Mouse lymph node B cells stimulated with LPS and IL-4 compared with naive B cells [1-224 of 2688]

B cells from mouse lymph nodes were cultured with LPS, a bacterial cell-wall component that triggers Toll-like receptor 4, together with the cytokine IL-4. They were compared with freshly isolated naive B cells. This stimulation drives B cells to grow, divide and start differentiating toward antibody-secreting cells.

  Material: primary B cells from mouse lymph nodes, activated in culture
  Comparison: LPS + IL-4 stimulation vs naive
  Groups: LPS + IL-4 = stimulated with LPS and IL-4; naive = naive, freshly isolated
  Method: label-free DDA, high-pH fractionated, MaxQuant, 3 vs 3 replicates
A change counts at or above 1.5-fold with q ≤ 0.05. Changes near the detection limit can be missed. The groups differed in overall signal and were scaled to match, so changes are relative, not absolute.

Of 5947 proteins compared, 1500 were higher and 1188 lower in “LPS + IL-4” than in “naive”.

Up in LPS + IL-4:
  Top2a (DNA topoisomerase 2-alpha) — 500x, 3/3 agree
  Hmgcs1 (Hydroxymethylglutaryl-CoA synthase, cytoplasmic) — 220x, 3/3 agree
  Samsn1 (SAM domain-containing protein SAMSN-1) — 170x, 3/3 agree
  C2cd2l (Phospholipid transfer protein C2CD2L) — 97x, 3/3 agree
  Traf1 (TNF receptor-associated factor 1) — 81x, 3/3 agree
  Cyp51a1 (Lanosterol 14-alpha demethylase) — 76x, 3/3 agree
  Kpna2 (Importin subunit alpha-1) — 69x, 3/3 agree
  Uhrf1 (E3 ubiquitin-protein ligase UHRF1) — 69x, 3/3 agree
  Hells (Lymphocyte-specific helicase) — 68x, 3/3 agree
  Pisd (Phosphatidylserine decarboxylase proenzyme, mitochondrial) — 60x, 3/3 agree
  Slc16a1 (Monocarboxylate transporter 1) — 50x, 3/3 agree
  Rilpl2 (RILP-like protein 2) — 43x, 3/3 agree
  Itgav (Integrin alpha-V) — 40x, 3/3 agree
  Sdc4 (Syndecan-4) — 39x, 3/3 agree
  Fdps (Farnesyl pyrophosphate synthase) — 37x, 3/3 agree
  Tlr7 (Toll-like receptor 7) — 37x, 3/3 agree
  Focad (Focadhesin) — 36x, 3/3 agree
  Mkln1 (Muskelin) — 33x, 3/3 agree
  Wdhd1 (WD repeat and HMG-box DNA-binding protein 1) — 29x, 3/3 agree
  Lss (Lanosterol synthase) — 28x, 3/3 agree
  Hk2 (Hexokinase-2) — 28x, 3/3 agree
  Lrrc41 (Leucine-rich repeat-containing protein 41) — 25x, 3/3 agree
  Abca3 (Phospholipid-transporting ATPase ABCA3) — 25x, 3/3 agree
  Mettl13 (eEF1A lysine and N-terminal methyltransferase) — 24x, 3/3 agree
  Lgals3bp (Galectin-3-binding protein) — 22x, 3/3 agree
  Cluh (Clustered mitochondria protein homolog) — 22x, 3/3 agree
  Slc7a5 (Large neutral amino acids transporter small subunit 1) — 22x, 3/3 agree
  Usp36 (Ubiquitin carboxyl-terminal hydrolase 36) — 21x, 3/3 agree
  Aebp2 (Zinc finger protein AEBP2) — 21x, 3/3 agree
  Bst2 (Bone marrow stromal antigen 2) — 20x, 3/3 agree
  Myof (Myoferlin) — 19x, 3/3 agree
  Dnmt3a (DNA (cytosine-5)-methyltransferase 3A) — 19x, 3/3 agree
  Taf1c (TATA box-binding protein-associated factor RNA polymerase I subunit C) — 18x, 3/3 agree
  Dhx33 (ATP-dependent RNA helicase DHX33) — 18x, 3/3 agree
  Larp4 (La-related protein 4) — 18x, 3/3 agree
  Tfrc (Transferrin receptor protein 1) — 18x, 3/3 agree
  Nkrf (NF-kappa-B-repressing factor) — 18x, 3/3 agree
  Hip1 (Huntingtin-interacting protein 1) — 18x, 3/3 agree
  Klhdc4 (Kelch domain-containing protein 4) — 17x, 3/3 agree
  Dgcr8 (Microprocessor complex subunit DGCR8) — 17x, 3/3 agree
  Rlim (E3 ubiquitin-protein ligase RLIM) — 16x, 3/3 agree
  Dst (Dystonin) — 16x, 3/3 agree
  Trafd1 (TRAF-type zinc finger domain-containing protein 1) — 16x, 3/3 agree
  Atr (Serine/threonine-protein kinase ATR) — 16x, 3/3 agree
  Sec24a (Protein transport protein Sec24A) — 16x, 3/3 agree
  Morf4l2 (Mortality factor 4-like protein 2) — 16x, 3/3 agree
  Sil1 (Nucleotide exchange factor SIL1) — 16x, 3/3 agree
  Riok3 (Serine/threonine-protein kinase RIO3) — 15x, 3/3 agree
  Topbp1 (DNA topoisomerase 2-binding protein 1) — 15x, 3/3 agree
  Cdc123 (Translation initiation factor eIF2 assembly protein) — 14x, 3/3 agree
  Ddx54 (ATP-dependent RNA helicase DDX54) — 14x, 3/3 agree
  Tnfaip3 (Tumor necrosis factor alpha-induced protein 3) — 14x, 3/3 agree
  Znf330 (Zinc finger protein 330) — 14x, 3/3 agree
  Gpatch4 (G patch domain-containing protein 4) — 14x, 3/3 agree
  Ncapd2 (Condensin complex subunit 1) — 14x, 3/3 agree
  Noc3l (Nucleolar complex protein 3 homolog) — 13x, 3/3 agree
  Arap2 (Arf-GAP with Rho-GAP domain, ANK repeat and PH domain-containing protein 2) — 13x, 3/3 agree
  Oas3 (2'-5'-oligoadenylate synthase 3) — 13x, 3/3 agree
  Gtf2h1 (General transcription factor IIH subunit 1) — 13x, 3/3 agree
  Ppp1r16b (Protein phosphatase 1 regulatory inhibitor subunit 16B) — 13x, 3/3 agree
  Sik3 (Serine/threonine-protein kinase SIK3) — 13x, 3/3 agree
  Vma12 (Vacuolar ATPase assembly protein VMA12) — 13x, 3/3 agree
  Heatr3 (HEAT repeat-containing protein 3) — 12x, 3/3 agree
  Ccdc86 (Coiled-coil domain-containing protein 86) — 12x, 3/3 agree
  Far1 (Fatty acyl-CoA reductase 1) — 12x, 3/3 agree
  Secisbp2 (Selenocysteine insertion sequence-binding protein 2) — 12x, 3/3 agree

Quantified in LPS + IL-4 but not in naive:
  Ifih1 (Interferon-induced helicase C domain-containing protein 1) — 3/3 replicates
  Mthfd2 (Bifunctional methylenetetrahydrofolate dehydrogenase/cyclohydrolase, mitochondrial) — 3/3 replicates
  Hmgcr (3-hydroxy-3-methylglutaryl-coenzyme A reductase) — 3/3 replicates
  Nfil3 (Nuclear factor interleukin-3-regulated protein) — 3/3 replicates
  Cd83 (CD83 antigen) — 3/3 replicates
  Rad51 (DNA repair protein RAD51 homolog 1) — 3/3 replicates
  Bcat1 (Branched-chain-amino-acid aminotransferase, cytosolic) — 3/3 replicates
  Pole (DNA polymerase epsilon catalytic subunit A) — 3/3 replicates
  Cdca7 (Cell division cycle-associated protein 7) — 3/3 replicates
  Cdk1 (Cyclin-dependent kinase 1) — 3/3 replicates
  Slc2a6 (Solute carrier family 2, facilitated glucose transporter member 6) — 3/3 replicates
  Sema4b (Semaphorin-4B) — 3/3 replicates
  Sqle (Squalene monooxygenase) — 3/3 replicates
  Fdft1 (Squalene synthase) — 3/3 replicates
  Cpa3 (Mast cell carboxypeptidase A) — 3/3 replicates
  Ankrd52 (Serine/threonine-protein phosphatase 6 regulatory ankyrin repeat subunit C) — 3/3 replicates
  Pclaf (PCNA-associated factor) — 3/3 replicates
  Znhit6 (Box C/D snoRNA protein 1) — 3/3 replicates
  Aven (Cell death regulator Aven) — 3/3 replicates
  Dhcr24 (Delta(24)-sterol reductase) — 3/3 replicates
  Herc6 (E3 ISG15--protein ligase Herc6) — 3/3 replicates
  Niban1 (Protein Niban 1) — 3/3 replicates
  Uck2 (Uridine-cytidine kinase 2) — 3/3 replicates
  Ldlr (Low-density lipoprotein receptor) — 3/3 replicates
  Chek1 (Serine/threonine-protein kinase Chk1) — 3/3 replicates
  Cma1 (Chymase) — 3/3 replicates
  Ung (Uracil-DNA glycosylase) — 3/3 replicates
  Knop1 (Lysine-rich nucleolar protein 1) — 3/3 replicates
  Mtmr4 (Phosphatidylinositol-3,5-bisphosphate 3-phosphatase MTMR4) — 3/3 replicates
  St7 (Suppressor of tumorigenicity 7 protein) — 3/3 replicates
  Lad1 (Ladinin-1) — 3/3 replicates
  Orc1 (Origin recognition complex subunit 1) — 3/3 replicates
  Aurkb (Aurora kinase B) — 3/3 replicates
  Chaf1b (Chromatin assembly factor 1 subunit B) — 3/3 replicates
  Rbl1 (Retinoblastoma-like protein 1) — 3/3 replicates
  Ncapg (Non-SMC condensin I complex, subunit G) — 3/3 replicates
  Shq1 (Protein SHQ1 homolog) — 3/3 replicates
  Erg28 (Ergosterol biosynthetic protein 28 homolog) — 3/3 replicates
  Usp18 (Ubl carboxyl-terminal hydrolase 18) — 3/3 replicates
  Alpl (Alkaline phosphatase, tissue-nonspecific isozyme) — 3/3 replicates
  Chaf1a (Chromatin assembly factor 1 subunit A) — 3/3 replicates
  Pycr1 (Pyrroline-5-carboxylate reductase 1, mitochondrial) — 3/3 replicates
  Aen (Apoptosis-enhancing nuclease) — 3/3 replicates
  Orc6 (Origin recognition complex subunit 6) — 3/3 replicates
  Pim1 (Serine/threonine-protein kinase pim-1) — 3/3 replicates
  Asns (Asparagine synthetase [glutamine-hydrolyzing]) — 3/3 replicates
  Acbd6 (Acyl-CoA-binding domain-containing protein 6) — 3/3 replicates
  Plscr1 (Phospholipid scramblase 1) — 3/3 replicates
  Polr2l (DNA-directed RNA polymerases I, II, and III subunit RPABC5) — 3/3 replicates
  Znhit3 (Zinc finger HIT domain-containing protein 3) — 3/3 replicates
  Stard4 (StAR-related lipid transfer protein 4) — 3/3 replicates
  Kif11 (Kinesin-like protein KIF11) — 3/3 replicates
  Bcl2l1 (Bcl-2-like protein 1) — 3/3 replicates
  Slc31a1 (High affinity copper uptake protein 1) — 3/3 replicates
  Junb (Transcription factor JunB) — 3/3 replicates
  Cldnd1 (Claudin domain-containing protein 1) — 3/3 replicates
  Nufip1 (FMR1-interacting protein NUFIP1) — 3/3 replicates
  Trub1 (Pseudouridylate synthase TRUB1) — 3/3 replicates
  Tti1 (TELO2-interacting protein 1 homolog) — 3/3 replicates
  Naf1 (H/ACA ribonucleoprotein complex non-core subunit NAF1) — 3/3 replicates
  Epcam (Epithelial cell adhesion molecule) — 3/3 replicates
  Dlgap5 (Disks large-associated protein 5) — 3/3 replicates
  Slc29a1 (Equilibrative nucleoside transporter 1) — 3/3 replicates
  Zcchc2 (Zinc finger CCHC domain-containing protein 2) — 3/3 replicates
  Casp4 (Caspase-4) — 3/3 replicates
  H3-3a/H3-5 (Histone H3.3) — 3/3 replicates
  Edem1 (ER degradation-enhancing alpha-mannosidase-like protein 1) — 3/3 replicates

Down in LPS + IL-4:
  Chd2 (Chromodomain-helicase-DNA-binding protein 2) — 26x, 3/3 agree
  Rab39a (Ras-related protein Rab-39A) — 22x, 2/2 agree
  Tcp11l2 (T-complex protein 11-like protein 2) — 18x, 3/3 agree
  Tjap1 (Tight junction-associated protein 1) — 18x, 3/3 agree
  Cdkn1b (Cyclin-dependent kinase inhibitor 1B) — 15x, 3/3 agree
  Hmgn1 (Non-histone chromosomal protein HMG-14) — 14x, 3/3 agree
  Syne2 (Nesprin-2) — 13x, 2/2 agree
  Slc25a35 (Solute carrier family 25 member 35) — 12x, 3/3 agree
  Card6 (Caspase recruitment domain family, member 6) — 12x, 3/3 agree
  Filip1l (Filamin A-interacting protein 1-like) — 12x, 3/3 agree
  Card19 (Caspase recruitment domain-containing protein 19) — 12x, 3/3 agree
  Pik3cg (Phosphatidylinositol 4,5-bisphosphate 3-kinase catalytic subunit gamma isoform) — 11x, 3/3 agree
  Hist2h2aa1/H2ac20 (Histone H2A type 2-A) — 11x, 2/2 agree
  Rbl2 (Retinoblastoma-like protein 2) — 11x, 2/2 agree
  Rasgrp3 (RAS, guanyl releasing protein 3) — 11x, 3/3 agree
  Fcmr (Immunoglobulin mu Fc receptor) — 9.7x, 2/2 agree
  Calhm2 (Calcium homeostasis modulator protein 2) — 9.7x, 3/3 agree
  Rai1 (Retinoic acid-induced protein 1) — 9.7x, 2/2 agree
  Arhgap31 (Rho GTPase-activating protein 31) — 9.4x, 3/3 agree
  Dok3 (Docking protein 3) — 9.3x, 3/3 agree
  Suox (Sulfite oxidase, mitochondrial) — 9.3x, 3/3 agree
  Mgmt (Methylated-DNA--protein-cysteine methyltransferase) — 8.9x, 3/3 agree
  Arel1 (Apoptosis-resistant E3 ubiquitin protein ligase 1) — 8.9x, 2/2 agree
  Lmbrd1 (Lysosomal cobalamin transport escort protein LMBD1) — 8.8x, 2/2 agree
  Itgb7 (Integrin beta-7) — 8.6x, 3/3 agree
  Mdm1 (Nuclear protein MDM1) — 8.5x, 3/3 agree
  Cep120 (Centrosomal protein of 120 kDa) — 8.5x, 3/3 agree
  Cmah (Cytidine monophosphate-N-acetylneuraminic acid hydroxylase) — 8.4x, 3/3 agree
  Stard10 (START domain-containing protein 10) — 8.4x, 3/3 agree
  Uvssa (UV-stimulated scaffold protein A) — 8.3x, 2/2 agree
  Flot2 (Flotillin-2) — 8.3x, 3/3 agree
  Trim24 (Transcription intermediary factor 1-alpha) — 8.2x, 3/3 agree
  Phykpl (5-phosphohydroxy-L-lysine phospho-lyase) — 8.2x, 3/3 agree
  Arhgef18 (Rho guanine nucleotide exchange factor 18) — 8.1x, 3/3 agree
  Myo1f (Unconventional myosin-If) — 8x, 3/3 agree
  Pitpnm1 (Membrane-associated phosphatidylinositol transfer protein 1) — 8x, 3/3 agree
  Dhx57 (Putative ATP-dependent RNA helicase DHX57) — 8x, 3/3 agree
  Paox (Peroxisomal N(1)-acetyl-spermine/spermidine oxidase) — 7.8x, 3/3 agree
  Adcy7 (Adenylate cyclase type 7) — 7.6x, 3/3 agree
  Aldh3b1 (Aldehyde dehydrogenase family 3 member B1) — 7.5x, 3/3 agree
  Ndufb8 (NADH dehydrogenase [ubiquinone] 1 beta subcomplex subunit 8, mitochondrial) — 7.5x, 2/2 agree
  Fcrla (Fc receptor-like A) — 7.4x, 3/3 agree
  Fbxl8 (F-box/LRR-repeat protein 8) — 7.4x, 3/3 agree
  Siglec10 (Sialic acid-binding Ig-like lectin 10) — 7.4x, 3/3 agree
  Cep250 (Centrosome-associated protein CEP250) — 7.3x, 3/3 agree
  Rps6ka5 (Ribosomal protein S6 kinase alpha-5) — 7.3x, 3/3 agree
  Znf652 (Zinc finger protein 652) — 7.1x, 3/3 agree
  Smug1 (Single-strand selective monofunctional uracil DNA glycosylase) — 6.9x, 2/2 agree
  Tmem134 (Transmembrane protein 134) — 6.9x, 2/2 agree
  Cox5b (Cytochrome c oxidase subunit 5B, mitochondrial) — 6.8x, 3/3 agree
  Rin3 (Ras and Rab interactor 3) — 6.8x, 3/3 agree
  Commd9 (COMM domain-containing protein 9) — 6.7x, 3/3 agree
  Dpm3 (Dolichol-phosphate mannosyltransferase subunit 3) — 6.7x, 2/2 agree
  Baz2b (Bromodomain adjacent to zinc finger domain protein 2B) — 6.6x, 3/3 agree
  Nudt18 (8-oxo-dGDP phosphatase NUDT18) — 6.6x, 2/2 agree
  Taf3 (Transcription initiation factor TFIID subunit 3) — 6.5x, 3/3 agree
  Trappc3 (Trafficking protein particle complex subunit 3) — 6.3x, 3/3 agree
  Alb (Albumin) — 6.2x, 3/3 agree
  Tmsb4x (Thymosin beta-4) — 6.1x, 3/3 agree
  S100a11 (Protein S100-A11) — 6.1x, 3/3 agree
  Tbc1d9b (TBC1 domain family member 9B) — 6x, 3/3 agree
  Pitpnc1 (Cytoplasmic phosphatidylinositol transfer protein 1) — 6x, 2/2 agree
  Sh3bgrl (Adapter Sh3bgrl) — 6x, 3/3 agree
  Prr14 (Proline-rich protein 14) — 6x, 3/3 agree
  Kmt5c (Histone-lysine N-methyltransferase KMT5C) — 6x, 2/2 agree
  Hmgn3 (High mobility group nucleosome-binding domain-containing protein 3) — 6x, 3/3 agree

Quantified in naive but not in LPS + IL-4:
  Cxxc5 (CXXC-type zinc finger protein 5) — 3/3 replicates
  Ndufv3 (NADH dehydrogenase [ubiquinone] flavoprotein 3, mitochondrial) — 3/3 replicates
  Tspan13 (Tetraspanin-13) — 3/3 replicates
  C4b (Complement C4-B) — 3/3 replicates
  Pgghg (Protein-glucosylgalactosylhydroxylysine glucosidase) — 3/3 replicates
  Prkx (cAMP-dependent protein kinase catalytic subunit PRKX) — 3/3 replicates
  Cerk (Ceramide kinase) — 3/3 replicates
  Ncoa1 (Nuclear receptor coactivator 1) — 3/3 replicates
  Gngt2 (Guanine nucleotide-binding protein G(I)/G(S)/G(O) subunit gamma-T2) — 3/3 replicates
  Scml4 (Sex comb on midleg-like protein 4) — 3/3 replicates
  Gpat3 (Glycerol-3-phosphate acyltransferase 3) — 3/3 replicates
  Clu (Clusterin) — 3/3 replicates
  Enkd1 (Enkurin domain-containing protein 1) — 3/3 replicates
  Ltb (Lymphotoxin-beta) — 3/3 replicates
  Apoe (Apolipoprotein E) — 3/3 replicates
  Thtpa (Thiamine-triphosphatase) — 3/3 replicates
  Tifa (TRAF-interacting protein with FHA domain-containing protein A) — 3/3 replicates
  Hmgxb3 (HMG box domain containing 3) — 3/3 replicates
  Ell3 (RNA polymerase II elongation factor ELL3) — 3/3 replicates
  Tigd2 (Tigger transposable element-derived protein 2) — 3/3 replicates
  Lsm7 (U6 snRNA-associated Sm-like protein LSm7) — 3/3 replicates
  Pacs2 (Phosphofurin acidic cluster sorting protein 2) — 3/3 replicates
  Deaf1 (Deformed epidermal autoregulatory factor 1 homolog) — 3/3 replicates
  Entpd1 (Ectonucleoside triphosphate diphosphohydrolase 1) — 3/3 replicates
  Hdac5 (Histone deacetylase 5) — 3/3 replicates

Stimulated cells show higher levels of cholesterol-synthesis enzymes (Hmgcs1, Cyp51a1, Fdps, Lss, with Hmgcr and Sqle detected only after stimulation) and of DNA replication and mitosis proteins (Top2a, Uhrf1, Hells, Cdk1, Rad51). Nutrient uptake and glycolysis proteins (Slc7a5, Slc16a1, Hk2) and the activation markers CD83 and Traf1 also rise. Quiescence proteins such as p27 (Cdkn1b) and Rbl2 fall, and because activated cells become much larger, comparisons at equal protein input understate per-cell increases.